STX8, Syntaxin-8 in Homo sapiens [Q9UNK0] (entries 1 to 202 of 607)

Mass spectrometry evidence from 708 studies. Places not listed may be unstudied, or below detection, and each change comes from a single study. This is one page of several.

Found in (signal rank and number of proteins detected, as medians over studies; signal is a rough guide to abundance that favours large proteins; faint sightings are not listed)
pancreatic stroma	rank 590 of 5300 (1 study)
LGG275 astrocytoma cells	rank 590 of 5300 (1 study)
OMM2.5 cells	rank 570 of 3400 (1 study)
MUTZ-3 cells	rank 650 of 4200 (1 study)
OECM-1 cells	rank 850 of 6700 (1 study)
T-REx-293 cells	rank 1100 of 8900 (1 study)
iPSC-derived dopaminergic neurons	rank 1200 of 8800 (1 study)
BeWo b30 cells	rank 940 of 4000 (1 study)
exocrine pancreas parenchyma	rank 1200 of 5900 (1 study)
stem cell-derived islets	rank 1100 of 4700 (1 study)
EBC-1 cells	rank 1200 of 5000 (2 studies, 870 to 1600)
skin organoid epidermis	rank 1500 of 7100 (1 study)
DKFZ-BT66 cells	rank 1400 of 5700 (1 study)
stratum corneum	rank 1100 of 3500 (1 study)
IMR-90 cells	rank 1600 of 7500 (1 study)
DKFZ-BT40 cells	rank 1400 of 5600 (1 study)
microglia	rank 1600 of 7200 (1 study)
head and neck squamous cell carcinoma tumor	rank 1900 of 9200 (1 study)
COR-L24 cells	rank 1800 of 8500 (1 study)
coronary artery smooth muscle cells	rank 1200 of 3600 (2 studies, 670 to 1700)
hESC-derived organoids	rank 1700 of 7200 (1 study)
monocyte-derived macrophages	rank 1600 of 5700 (7 studies, 1300 to 4300)
cardiac organoids	rank 1500 of 5000 (2 studies, 290 to 2700)
lung microvascular endothelial cells	rank 1500 of 4600 (1 study)
iPSC-derived retinal pigment epithelium	rank 1900 of 7600 (1 study)
EA.hy926 cells	rank 1900 of 7900 (2 studies, 1800 to 2100)
LS1034 cells	rank 2000 of 7900 (1 study)
CuFi-5 cells	rank 1400 of 3700 (1 study)
HEK293T cells (Homo sapiens with Severe acute respiratory syndrome coronavirus 2)	rank 1700 of 5200 (1 study)
skeletal muscle fibers	rank 1200 of 2800 (2 studies, 840 to 1600)
valve interstitial cells	rank 2000 of 7600 (1 study)
bone marrow stromal stem cells	rank 1400 of 3700 (1 study)
HBLAK cells	rank 1200 of 2400 (1 study)
bile duct	rank 1600 of 4600 (1 study)
dentate gyrus	rank 1700 of 4900 (1 study)
germinal vesicle oocytes	rank 1900 of 6000 (1 study)
fibroblasts (Homo sapiens with Human betaherpesvirus 5)	rank 2000 of 6900 (1 study)
SU.86.86 cells	rank 2200 of 7900 (1 study)
gingival fibroblasts (Homo sapiens with Human alphaherpesvirus 1)	rank 1800 of 5200 (1 study)
macrophages	rank 1500 of 3600 (2 studies, 910 to 2100)
iPSC-derived macrophages	rank 1700 of 4500 (4 studies, 1100 to 2500)
melanoma tumor	rank 1300 of 2700 (1 study)
neurons	rank 1900 of 5800 (1 study)
hepatic stellate cells	rank 2100 of 6400 (1 study)
neural progenitor cells	rank 2200 of 7300 (3 studies, 2100 to 3200)
TT cells	rank 2300 of 8100 (1 study)
HEK293 Flp-In cells	rank 2400 of 8400 (1 study)
CD8+ CAR-T cells	rank 2100 of 6400 (1 study)
double-positive cells	rank 2000 of 5800 (1 study)
CD4+ T cells	rank 2300 of 7700 (2 studies, 2000 to 2700)
synovial fibroblasts	rank 1700 of 4100 (2 studies, 1000 to 2400)
aortic smooth muscle cells	rank 1900 of 5300 (1 study)
foreskin fibroblasts	rank 2300 of 7200 (1 study)
skin fibroblasts	rank 1900 of 5000 (4 studies, 1300 to 2800)
HMy2.C1R cells	rank 2400 of 7700 (1 study)
synovial membrane	rank 2300 of 7000 (1 study)
hippocampus	rank 1800 of 4200 (1 study)
myospheres	rank 1400 of 2500 (1 study)
cholangiocytes	rank 2400 of 7500 (1 study)
LX-2 cells	rank 2400 of 7300 (2 studies, 1800 to 2900)
liver sinusoidal endothelial cells	rank 2300 of 6800 (1 study)
iPSC-derived cardiomyocytes	rank 2300 of 6500 (3 studies, 2000 to 2500)
kidney organoids	rank 1800 of 4200 (1 study)
dermal fibroblasts	rank 2200 of 5700 (8 studies, middle half 2000 to 2500)
blood outgrowth endothelial cells	rank 2700 of 8300 (1 study)
bronchoalveolar lavage fluid	rank 2000 of 4600 (1 study)
cerebral cortex	rank 2200 of 5500 (1 study)
N/TERT-1 keratinocytes	rank 2400 of 6900 (1 study)
U-87 MG cells	rank 2600 of 7900 (2 studies, 2200 to 3000)
brain	rank 2100 of 5100 (3 studies, 2100 to 3300)
neural stem cells	rank 2700 of 8400 (2 studies, 2600 to 2900)
KYSE-270 cells	rank 2700 of 8300 (1 study)
pericytes (Homo sapiens with Severe acute respiratory syndrome coronavirus 2)	rank 2400 of 6500 (1 study)
CHME3 cells	rank 1800 of 3800 (1 study)
bone marrow mesenchymal stromal cells	rank 2100 of 4800 (2 studies, 2000 to 2200)
aortic endothelial cells	rank 2800 of 8600 (1 study)
vertebra	rank 2300 of 5700 (1 study)
Tig120 fibroblasts	rank 1800 of 3500 (1 study)
lung endothelial cells	rank 2800 of 8500 (1 study)
endothelial colony forming cells	rank 2800 of 8300 (1 study)
proximal tubular epithelial cells	rank 2400 of 6400 (1 study)
skull	rank 2000 of 4200 (2 studies, 1600 to 2300)
hepatocyte-like cells	rank 1800 of 3300 (1 study)
H1299 cells	rank 2700 of 7500 (2 studies, 2600 to 2700)
kidney endothelial cells	rank 2900 of 8500 (1 study)
BEAS-2B cells	rank 2200 of 5100 (2 studies, 1300 to 3100)
iPS cells	rank 2000 of 4300 (3 studies, 1700 to 3300)
KM12SM cells	rank 2600 of 6700 (1 study)
SEM cells	rank 2800 of 8100 (1 study)
SQ20B cells	rank 1800 of 3200 (1 study)
A549 cells	rank 2600 of 6900 (19 studies, middle half 2200 to 3200)
colon goblet cells	rank 2600 of 6800 (1 study)
A549 cells (Homo sapiens with Influenza B virus)	rank 2300 of 5300 (1 study)
glioblastoma primary cells	rank 1800 of 3200 (1 study)
HBEC3-KT cells	rank 2200 of 4600 (1 study)
cardiac endothelial cells	rank 2900 of 8400 (1 study)
nasal mucosa	rank 2000 of 4000 (1 study)
liver endothelial cells	rank 2900 of 8400 (1 study)
melanoma	rank 2700 of 7300 (3 studies, 1400 to 3800)
telencephalic organoids	rank 2500 of 5900 (1 study)
OE19 cells	rank 1800 of 3200 (1 study)
monocytes	rank 2000 of 3900 (1 study)
pelvis	rank 2400 of 5400 (1 study)
TEX cells	rank 2600 of 6800 (1 study)
pleura	rank 2400 of 5500 (1 study)
ARPE-19 cells	rank 2900 of 8300 (1 study)
cultured adipocytes	rank 2500 of 6000 (1 study)
KM12C cells	rank 2700 of 6800 (1 study)
pancreatic cancer cells	rank 2600 of 6300 (3 studies, 2400 to 2900)
adrenal gland	rank 2700 of 6900 (2 studies, 1800 to 3600)
iPSC-derived midbrain dopaminergic neurons	rank 2700 of 6800 (2 studies, 2500 to 2800)
HFE145 cells	rank 1600 of 2400 (1 study)
sperm	rank 2700 of 6800 (2 studies, 2200 to 3100)
fibroblasts	rank 2500 of 5700 (6 studies, 1700 to 4300)
pericytes (Homo sapiens with Human immunodeficiency virus 1 with Severe acute respiratory syndrome coronavirus 2)	rank 2600 of 6500 (1 study)
Huh7 cells (Homo sapiens with MERS coronavirus)	rank 2700 of 6900 (1 study)
CD4+ CAR-T cells	rank 2400 of 5100 (1 study)
brain endothelial cells	rank 3000 of 8500 (1 study)
SW480 cells	rank 2900 of 7400 (6 studies, 1800 to 3700)
induced hepatocytes	rank 2600 of 5900 (1 study)
peripheral blood AML blasts	rank 2500 of 5500 (1 study)
2-cell embryo	rank 2600 of 6100 (1 study)
ABC-1 cells	rank 1900 of 3300 (1 study)
meninges	rank 1900 of 3100 (1 study)
A549 cells (Homo sapiens with Influenza A virus)	rank 3100 of 8600 (3 studies, 2500 to 4400)
QBI-293 cells	rank 2800 of 7000 (1 study)
pancreas	rank 2700 of 6200 (3 studies, 1400 to 3600)
HT-1080 cells	rank 3100 of 8200 (3 studies, 2700 to 4500)
SW480 and SW620 cells	rank 2100 of 3700 (1 study)
granulosa cells	rank 2300 of 4600 (3 studies, 2100 to 3500)
teratoma	rank 2000 of 3400 (1 study)
iris	rank 1800 of 2800 (1 study)
blood platelets	rank 2100 of 3700 (2 studies, 1700 to 2400)
pancreatic islets	rank 2900 of 6900 (1 study)
cancer-associated fibroblasts	rank 2800 of 6700 (2 studies, 1800 to 3900)
temporal cortex	rank 2400 of 4800 (2 studies, 2100 to 2700)
NCI-H1975 cells	rank 3100 of 7900 (1 study)
retinal pigment epithelium	rank 2900 of 7100 (1 study)
carotid atherosclerotic plaque	rank 2300 of 4400 (1 study)
A549 cells (Homo sapiens with Severe acute respiratory syndrome coronavirus 2)	rank 2700 of 6000 (2 studies, 1600 to 3800)
OPM-2 cells	rank 3200 of 8100 (1 study)
mesenchymal stem cells	rank 2500 of 5100 (2 studies, 890 to 4100)
MIA PaCa-2 cells	rank 2800 of 6100 (8 studies, middle half 2600 to 3500)
iPSC-derived microglia	rank 2400 of 4800 (4 studies, 1200 to 3800)
astrocytes (Homo sapiens with Human immunodeficiency virus 1 with Severe acute respiratory syndrome coronavirus 2)	rank 2600 of 5600 (1 study)
pheochromocytoma cells	rank 2100 of 3600 (1 study)
A549-ACE2 cells (Homo sapiens with Severe acute respiratory syndrome-related coronavirus)	rank 2700 of 5700 (1 study)
monocyte-derived mature dendritic cells (Homo sapiens with Human alphaherpesvirus 2)	rank 2200 of 3900 (1 study)
mature monocyte-derived dendritic cells	rank 2200 of 3800 (1 study)
kidney	rank 2300 of 4200 (4 studies, 1500 to 2900)
exocrine pancreas	rank 2700 of 5800 (2 studies, 2500 to 2900)
mature monocyte-derived dendritic cells (Homo sapiens with human herpesvirus 2)	rank 2200 of 3800 (1 study)
glioblastoma	rank 3300 of 8300 (2 studies, 2600 to 4000)
prostate cancer cells	rank 3300 of 8400 (2 studies, 2800 to 3800)
neutrophils	rank 2300 of 4100 (2 studies, 2200 to 2500)
transplanted colon organoids	rank 3000 of 6700 (1 study)
SK-OV-3 cells	rank 2500 of 4800 (1 study)
amniotic fluid cells	rank 1900 of 2700 (1 study)
pericytes	rank 2900 of 6500 (1 study)
B cells	rank 2500 of 4900 (2 studies, 370 to 4700)
monocyte-derived mature dendritic cells	rank 2300 of 3900 (1 study)
left ventricle	rank 2900 of 6200 (3 studies, 1300 to 3700)
monocyte-derived mature dendritic cells (Homo sapiens with Human alphaherpesvirus 1)	rank 2300 of 3900 (1 study)
U2OS cells	rank 3100 of 7000 (10 studies, middle half 2700 to 3400)
liver	rank 2700 of 5400 (8 studies, middle half 2100 to 3500)
SK-MEL-239 cells	rank 2500 of 4700 (1 study)
skin-derived mast cells	rank 2300 of 4100 (1 study)
leukemic stem/progenitor cells	rank 3200 of 7800 (1 study)
keratinocytes	rank 2500 of 4600 (2 studies, 2200 to 2800)
liver spheroids	rank 2800 of 5900 (1 study)
HEK293A cells	rank 2400 of 4400 (1 study)
osteoblasts	rank 3100 of 7100 (1 study)
glioma stem cells	rank 3400 of 8500 (2 studies, 3100 to 3700)
breast	rank 3000 of 6600 (2 studies, 2800 to 3100)
astrocytes (Homo sapiens with Severe acute respiratory syndrome coronavirus 2)	rank 2800 of 5600 (1 study)
RERF-LC-KJ cells	rank 2100 of 3300 (1 study)
HaCaT cells	rank 3500 of 9000 (2 studies, 3400 to 3600)
RKO cells	rank 3100 of 7100 (4 studies, 2700 to 4100)
HEK293 cells	rank 3100 of 6900 (29 studies, middle half 2400 to 3400)
cultured cancer cells	rank 3400 of 8300 (1 study)
induced neurons	rank 3100 of 7000 (4 studies, 1800 to 4000)
kidney tubular epithelial cells	rank 3600 of 9200 (1 study)
platelets	rank 2300 of 3800 (2 studies, 2200 to 2400)
MV4-11 cells	rank 3000 of 6300 (4 studies, 2200 to 3600)
astrocytes	rank 2600 of 4800 (2 studies, 2500 to 2700)
HCCLM3 cells	rank 2900 of 5800 (1 study)
PC-3 cells	rank 3200 of 7200 (6 studies, 2000 to 4800)
subcutaneous adipose tissue	rank 2600 of 4800 (2 studies, 2400 to 2800)
OCI-AML3 cells	rank 2500 of 4500 (2 studies, 1600 to 3500)
AMO-1 cells	rank 2700 of 5300 (1 study)
HFF-1 cells	rank 2800 of 5400 (3 studies, 110 to 2900)
colon organoids	rank 3300 of 7500 (1 study)
bronchial epithelial cells	rank 2800 of 5500 (1 study)
iPSC-derived astrocytes	rank 3100 of 6800 (4 studies, 2400 to 4400)
cerebral organoids	rank 3000 of 6100 (4 studies, 2700 to 4700)
WM239A cells	rank 3200 of 7200 (1 study)
A549 cells (Homo sapiens with Human adenovirus C serotype 5)	rank 2900 of 5600 (1 study)
bronchial epithelial cells (Homo sapiens with Severe acute respiratory syndrome-related coronavirus)	rank 2800 of 5400 (1 study)
BT-20 cells	rank 3000 of 6000 (2 studies, 2000 to 4000)
peripheral blood leukemia cells	rank 2900 of 5600 (3 studies, 2000 to 3800)
LM2 cells	rank 3300 of 7400 (1 study)
OCI-AML2 cells	rank 2800 of 5200 (2 studies, 2500 to 3100)